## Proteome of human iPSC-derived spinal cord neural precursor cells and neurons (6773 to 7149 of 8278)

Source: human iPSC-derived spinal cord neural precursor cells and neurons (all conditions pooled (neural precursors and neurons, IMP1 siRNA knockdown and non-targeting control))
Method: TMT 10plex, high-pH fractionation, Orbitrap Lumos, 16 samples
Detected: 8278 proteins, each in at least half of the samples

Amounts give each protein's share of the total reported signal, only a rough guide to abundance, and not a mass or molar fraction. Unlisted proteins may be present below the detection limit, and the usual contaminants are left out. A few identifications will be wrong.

| rank | symbol | abundance (ppm) |
| --- | --- | --- |
| 6773 | PNKD | 13 |
| 6774 | OGDHL | 13 |
| 6775 | BHMT | 13 |
| 6776 | LMTK2 | 13 |
| 6777 | PLPP1 | 13 |
| 6778 | TXNL4B | 13 |
| 6779 | KXD1 | 13 |
| 6780 | EPB41L4A | 13 |
| 6781 | CIAO2B | 13 |
| 6782 | USP12 | 13 |
| 6783 | NFIX | 13 |
| 6784 | CYP7B1 | 13 |
| 6785 | TMEM63A | 13 |
| 6786 | FOXA2 | 13 |
| 6787 | LRFN3 | 13 |
| 6788 | YBEY | 13 |
| 6789 | FAM171B | 13 |
| 6790 | TTC9 | 13 |
| 6791 | SAP30L | 13 |
| 6792 | YIPF1 | 13 |
| 6793 | ARID3B | 13 |
| 6794 | PANK2 | 13 |
| 6795 | ZNF667 | 13 |
| 6796 | AIFM2 | 13 |
| 6797 | SLC26A6 | 13 |
| 6798 | UQCC4 | 13 |
| 6799 | ATG2A | 13 |
| 6800 | PDCD7 | 13 |
| 6801 | CEP290 | 13 |
| 6802 | LARP6 | 13 |
| 6803 | SSNA1 | 13 |
| 6804 | RHBDD1 | 13 |
| 6805 | ZFAND6 | 13 |
| 6806 | RNF14 | 13 |
| 6807 | CNOT6L | 13 |
| 6808 | AMDHD2 | 13 |
| 6809 | ACP6 | 13 |
| 6810 | SFXN4 | 13 |
| 6811 | PTPRE | 13 |
| 6812 | KCNQ2 | 13 |
| 6813 | POMP | 13 |
| 6814 | PIGG | 13 |
| 6815 | HEXIM2 | 13 |
| 6816 | WDR24 | 13 |
| 6817 | NUDT19 | 13 |
| 6818 | EFCAB14 | 13 |
| 6819 | ALG12 | 13 |
| 6820 | ECEL1 | 13 |
| 6821 | TBC1D22A | 13 |
| 6822 | MAPKAP1 | 13 |
| 6823 | CHST10 | 13 |
| 6824 | KLHL9 | 13 |
| 6825 | NOL3 | 13 |
| 6826 | SZT2 | 13 |
| 6827 | PRAG1 | 13 |
| 6828 | DHPS | 13 |
| 6829 | RPF1 | 13 |
| 6830 | SLC7A6OS | 13 |
| 6831 | CCDC71L | 13 |
| 6832 | FHIP2B | 13 |
| 6833 | DACT3 | 13 |
| 6834 | FBXL16 | 13 |
| 6835 | FAM219A | 13 |
| 6836 | CUL9 | 13 |
| 6837 | JADE3 | 13 |
| 6838 | ING5 | 13 |
| 6839 | CHST12 | 13 |
| 6840 | FAM234B | 13 |
| 6841 | TMEM104 | 13 |
| 6842 | KCT2 | 13 |
| 6843 | TCHP | 13 |
| 6844 | NPEPL1 | 13 |
| 6845 | D2HGDH | 13 |
| 6846 | INO80B | 13 |
| 6847 | SCGN | 13 |
| 6848 | ST3GAL5 | 13 |
| 6849 | TMED3 | 13 |
| 6850 | CMTM6 | 13 |
| 6851 | ZNF286A | 13 |
| 6852 | DNAJC14 | 13 |
| 6853 | IFT43 | 13 |
| 6854 | MT1X | 13 |
| 6855 | ENTPD6 | 13 |
| 6856 | ERMN | 13 |
| 6857 | SMAD5 | 13 |
| 6858 | P3H3 | 13 |
| 6859 | SYF2 | 13 |
| 6860 | MNT | 13 |
| 6861 | FSBP | 13 |
| 6862 | ADGRB2 | 13 |
| 6863 | SDF2 | 13 |
| 6864 | REEP3 | 13 |
| 6865 | RNF141 | 13 |
| 6866 | GTPBP2 | 13 |
| 6867 | PRKAR1B | 13 |
| 6868 | DOLK | 13 |
| 6869 | SPOCK2 | 13 |
| 6870 | EAPP | 13 |
| 6871 | LRRC8B | 13 |
| 6872 | NPM3 | 13 |
| 6873 | SECISBP2L | 13 |
| 6874 | FRA10AC1 | 13 |
| 6875 | HACE1 | 13 |
| 6876 | PSEN2 | 13 |
| 6877 | SIDT2 | 13 |
| 6878 | SCAMP2 | 13 |
| 6879 | LYRM4 | 13 |
| 6880 | KCTD21 | 13 |
| 6881 | CASD1 | 13 |
| 6882 | PIGH | 13 |
| 6883 | PFKFB2 | 13 |
| 6884 | NFKBIL1 | 13 |
| 6885 | CAMK1 | 13 |
| 6886 | DYM | 13 |
| 6887 | CMTM4 | 12 |
| 6888 | TADA2B | 12 |
| 6889 | SOS2 | 12 |
| 6890 | CXXC4 | 12 |
| 6891 | ADCYAP1R1 | 12 |
| 6892 | COL22A1 | 12 |
| 6893 | SHMT1 | 12 |
| 6894 | SAMD14 | 12 |
| 6895 | TET2 | 12 |
| 6896 | P2RX4 | 12 |
| 6897 | AREL1 | 12 |
| 6898 | VASN | 12 |
| 6899 | MRNIP | 12 |
| 6900 | METTL1 | 12 |
| 6901 | S100B | 12 |
| 6902 | GNAT3 | 12 |
| 6903 | STAT2 | 12 |
| 6904 | MAP7D3 | 12 |
| 6905 | C1orf226 | 12 |
| 6906 | CAPS | 12 |
| 6907 | ATXN1L | 12 |
| 6908 | TMEM17 | 12 |
| 6909 | BBLN | 12 |
| 6910 | STS | 12 |
| 6911 | PGAP4 | 12 |
| 6912 | NCAPD3 | 12 |
| 6913 | SUPT3H | 12 |
| 6914 | LIN28A | 12 |
| 6915 | CCNB1 | 12 |
| 6916 | SHC1 | 12 |
| 6917 | MYO10 | 12 |
| 6918 | PDCD2 | 12 |
| 6919 | RPS29 | 12 |
| 6920 | CENPE | 12 |
| 6921 | ICE1 | 12 |
| 6922 | NFKBIB | 12 |
| 6923 | RFXAP | 12 |
| 6924 | CERS4 | 12 |
| 6925 | TK2 | 12 |
| 6926 | MARF1 | 12 |
| 6927 | DDB2 | 12 |
| 6928 | TEAD1 | 12 |
| 6929 | DPH1 | 12 |
| 6930 | BBOX1 | 12 |
| 6931 | CRLF3 | 12 |
| 6932 | SCOC | 12 |
| 6933 | GGA2 | 12 |
| 6934 | TEFM | 12 |
| 6935 | FAM168A | 12 |
| 6936 | ZNF324B | 12 |
| 6937 | SNAP47 | 12 |
| 6938 | LRRTM4 | 12 |
| 6939 | PHAF1 | 12 |
| 6940 | ZNHIT1 | 12 |
| 6941 | MAD2L1BP | 12 |
| 6942 | PPM1H | 12 |
| 6943 | COL2A1 | 12 |
| 6944 | ATG13 | 12 |
| 6945 | TTPAL | 12 |
| 6946 | CMC1 | 12 |
| 6947 | ZBTB43 | 12 |
| 6948 | CCDC8 | 12 |
| 6949 | BAG4 | 12 |
| 6950 | BTBD9 | 12 |
| 6951 | IQSEC2 | 12 |
| 6952 | ANGPTL2 | 12 |
| 6953 | TGFB1I1 | 12 |
| 6954 | NEU1 | 12 |
| 6955 | TBL1X | 12 |
| 6956 | SKI | 12 |
| 6957 | ACVR1 | 12 |
| 6958 | RTKN | 12 |
| 6959 | CEP120 | 12 |
| 6960 | SOX5 | 12 |
| 6961 | YJU2B | 12 |
| 6962 | BAALC | 12 |
| 6963 | RGPD4 | 12 |
| 6964 | ULK3 | 12 |
| 6965 | CD82 | 12 |
| 6966 | ARID5B | 12 |
| 6967 | CRADD | 12 |
| 6968 | JTB | 12 |
| 6969 | PSMG3 | 12 |
| 6970 | GASK1B | 12 |
| 6971 | TCEAL7 | 12 |
| 6972 | TSTD2 | 12 |
| 6973 | KCNK10 | 12 |
| 6974 | C1orf43 | 12 |
| 6975 | MSANTD4 | 12 |
| 6976 | HGSNAT | 12 |
| 6977 | GTF2H5 | 12 |
| 6978 | TOPORS | 12 |
| 6979 | PASK | 12 |
| 6980 | GCH1 | 12 |
| 6981 | DOK1 | 12 |
| 6982 | DENND5A | 12 |
| 6983 | CLCN5 | 12 |
| 6984 | PAPSS2 | 12 |
| 6985 | CTDSP1 | 12 |
| 6986 | PRDM15 | 12 |
| 6987 | KLHDC8A | 12 |
| 6988 | BLOC1S3 | 12 |
| 6989 | RCN3 | 12 |
| 6990 | FAM221A | 12 |
| 6991 | PLXND1 | 12 |
| 6992 | PROSER1 | 12 |
| 6993 | TMEM98 | 12 |
| 6994 | RFK | 12 |
| 6995 | TOPBP1 | 12 |
| 6996 | PSTPIP2 | 12 |
| 6997 | TCEAL3 | 12 |
| 6998 | NSMAF | 12 |
| 6999 | GTPBP3 | 12 |
| 7000 | RNF41 | 12 |
| 7001 | CBFA2T2 | 12 |
| 7002 | PAIP2B | 12 |
| 7003 | TFDP2 | 12 |
| 7004 | HTD2 | 12 |
| 7005 | NEDD4 | 12 |
| 7006 | FOXJ3 | 12 |
| 7007 | OLFML2A | 11 |
| 7008 | SH3RF1 | 11 |
| 7009 | PTP4A3 | 11 |
| 7010 | COL5A2 | 11 |
| 7011 | NOA1 | 11 |
| 7012 | KLHDC3 | 11 |
| 7013 | CHAC2 | 11 |
| 7014 | FCHO1 | 11 |
| 7015 | NFYB | 11 |
| 7016 | VAMP4 | 11 |
| 7017 | TUBB8 | 11 |
| 7018 | L3HYPDH | 11 |
| 7019 | CTU1 | 11 |
| 7020 | YIPF4 | 11 |
| 7021 | FZD7 | 11 |
| 7022 | NICOL1 | 11 |
| 7023 | PCDHB15 | 11 |
| 7024 | ZNF664 | 11 |
| 7025 | GINS1 | 11 |
| 7026 | DYNC2I2 | 11 |
| 7027 | FN1 | 11 |
| 7028 | PMF1 | 11 |
| 7029 | WDR55 | 11 |
| 7030 | ZNF593 | 11 |
| 7031 | IFT20 | 11 |
| 7032 | ACSBG1 | 11 |
| 7033 | ARID3A | 11 |
| 7034 | DESI1 | 11 |
| 7035 | MTURN | 11 |
| 7036 | ATG12 | 11 |
| 7037 | KCND3 | 11 |
| 7038 | VPS37D | 11 |
| 7039 | KRIT1 | 11 |
| 7040 | SOX6 | 11 |
| 7041 | GRK3 | 11 |
| 7042 | POLA2 | 11 |
| 7043 | AMBRA1 | 11 |
| 7044 | KTI12 | 11 |
| 7045 | AZI2 | 11 |
| 7046 | SLC38A9 | 11 |
| 7047 | BIN3 | 11 |
| 7048 | MBNL1 | 11 |
| 7049 | MYO5B | 11 |
| 7050 | JPH3 | 11 |
| 7051 | GRID1 | 11 |
| 7052 | MCUB | 11 |
| 7053 | SLC29A1 | 11 |
| 7054 | KEAP1 | 11 |
| 7055 | GRM2 | 11 |
| 7056 | ENPP1 | 11 |
| 7057 | ABHD17C | 11 |
| 7058 | YRDC | 11 |
| 7059 | S1PR3 | 11 |
| 7060 | SEPHS2 | 11 |
| 7061 | MRFAP1 | 11 |
| 7062 | WIPF1 | 11 |
| 7063 | CP | 11 |
| 7064 | ZDHHC18 | 11 |
| 7065 | SLC19A1 | 11 |
| 7066 | SMOC1 | 11 |
| 7067 | ZNF280D | 11 |
| 7068 | PPP1R1A | 11 |
| 7069 | DNER | 11 |
| 7070 | CDC26 | 11 |
| 7071 | PARD6G | 11 |
| 7072 | SHISA6 | 11 |
| 7073 | MED13 | 11 |
| 7074 | MRTFA | 11 |
| 7075 | RRAGC | 11 |
| 7076 | FIGN | 11 |
| 7077 | NQO1 | 11 |
| 7078 | TMEM121B | 11 |
| 7079 | DOT1L | 11 |
| 7080 | PLS1 | 11 |
| 7081 | SQOR | 11 |
| 7082 | ALG10 | 11 |
| 7083 | RNF34 | 11 |
| 7084 | DPH6 | 11 |
| 7085 | ABCA1 | 11 |
| 7086 | HYI | 11 |
| 7087 | SELENOW | 11 |
| 7088 | FAM3A | 11 |
| 7089 | TOX | 11 |
| 7090 | BAIAP3 | 11 |
| 7091 | SCYL3 | 11 |
| 7092 | HOXB9 | 11 |
| 7093 | CNOT6 | 11 |
| 7094 | DACH2 | 11 |
| 7095 | GPR155 | 11 |
| 7096 | ZNF518B | 11 |
| 7097 | BBS5 | 11 |
| 7098 | TMPPE | 11 |
| 7099 | PIAS2 | 11 |
| 7100 | FKBPL | 11 |
| 7101 | URGCP | 11 |
| 7102 | ZNF777 | 11 |
| 7103 | EVI5 | 11 |
| 7104 | ING2 | 11 |
| 7105 | ZMYM1 | 11 |
| 7106 | WDSUB1 | 11 |
| 7107 | SRRM4 | 11 |
| 7108 | GNPDA2 | 11 |
| 7109 | ZFP41 | 11 |
| 7110 | HEXD | 11 |
| 7111 | RPH3A | 11 |
| 7112 | ALKBH4 | 11 |
| 7113 | PIK3R2 | 11 |
| 7114 | FAM89B | 11 |
| 7115 | CLMN | 11 |
| 7116 | ZNF691 | 11 |
| 7117 | DIRAS2 | 11 |
| 7118 | EMP3 | 11 |
| 7119 | MZT2A | 11 |
| 7120 | ZBED4 | 11 |
| 7121 | SMUG1 | 11 |
| 7122 | SCG5 | 11 |
| 7123 | NUDT15 | 11 |
| 7124 | ZNF93 | 11 |
| 7125 | ARHGEF26 | 11 |
| 7126 | ORMDL3 | 11 |
| 7127 | GARRE1 | 11 |
| 7128 | TOX2 | 11 |
| 7129 | SLC20A2 | 11 |
| 7130 | FAIM | 11 |
| 7131 | UQCC3 | 11 |
| 7132 | TLL2 | 11 |
| 7133 | KCTD17 | 11 |
| 7134 | GPR19 | 10 |
| 7135 | MLF1 | 10 |
| 7136 | PIGA | 10 |
| 7137 | NDST1 | 10 |
| 7138 | COL5A1 | 10 |
| 7139 | GJC1 | 10 |
| 7140 | FOXA1 | 10 |
| 7141 | ANXA3 | 10 |
| 7142 | QSOX1 | 10 |
| 7143 | RPS6KA4 | 10 |
| 7144 | RSPH1 | 10 |
| 7145 | TPRG1L | 10 |
| 7146 | NDOR1 | 10 |
| 7147 | TIMM10B | 10 |
| 7148 | ZBTB11 | 10 |
| 7149 | JPH4 | 10 |